## LOC100797023 (PfkB domain-containing protein), Glycine max [C6TGN8]

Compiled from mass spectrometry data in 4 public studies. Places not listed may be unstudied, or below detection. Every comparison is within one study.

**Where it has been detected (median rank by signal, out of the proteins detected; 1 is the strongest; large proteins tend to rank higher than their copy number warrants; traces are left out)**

* leaf	rank 1300 of 7200 (1 study)
* alternative protein food	rank 1900 of 4300 (1 study)
* seed	rank 2200 of 3500 (1 study)
* root	rank 3400 of 5500 (1 study)